Title: Triticum aestivum 40S ribosomal protein S6 (CAMPLR22A2D_LOCUS1521)

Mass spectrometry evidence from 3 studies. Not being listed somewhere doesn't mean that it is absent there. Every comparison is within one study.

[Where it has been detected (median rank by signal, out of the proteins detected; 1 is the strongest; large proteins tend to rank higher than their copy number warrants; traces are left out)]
* root — #270 of 6100 (1 study)
* wheat flour — #280 of 1900 (1 study)
* yeast bread (Triticum aestivum with Saccharomyces cerevisiae) — #240 of 1400 (1 study)
* sourdough bread (microbial community with Triticum aestivum) — #380 of 1800 (1 study)
* leaf — #940 of 4100 (1 study)
* sourdough (microbial community with Triticum aestivum) — #900 of 2500 (1 study)